**3-(3-Amino-3-carboxypropyl)uridine**

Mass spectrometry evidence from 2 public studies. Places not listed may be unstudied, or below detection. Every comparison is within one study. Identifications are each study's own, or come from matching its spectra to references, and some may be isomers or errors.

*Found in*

blood serum (Homo sapiens); 1 study
blood serum (Homo sapiens with Plasmodium falciparum); 1 study
cultured cells (Methanococcus maripaludis); 1 study
cultured cells (Thermococcus kodakarensis); 1 study
cultured cells (Thermococcus sp. AM4); 1 study